## Oryza sativa SYP121 Syntaxin-121 [Q6F3B4]

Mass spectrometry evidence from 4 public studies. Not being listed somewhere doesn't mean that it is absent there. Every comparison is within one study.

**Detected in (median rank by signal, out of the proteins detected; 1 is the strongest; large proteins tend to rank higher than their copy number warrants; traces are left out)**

• leaf (Oryza sativa with Magnaporthe oryzae); rank 400 of 2300 (1 study)
• seed; rank 2800 of 6000 (1 study)
• leaf; rank 3200 of 6200 (3 studies, 1300 to 3600)
• shoot; rank 3000 of 4300 (1 study)

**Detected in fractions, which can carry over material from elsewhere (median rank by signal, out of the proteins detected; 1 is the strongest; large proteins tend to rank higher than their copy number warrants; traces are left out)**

• shoot, extracellular vesicles; rank 400 of 3900 (1 study)
• shoot, extracellular vesicles (Oryza sativa with Rhizoctonia solani); rank 380 of 3300 (1 study)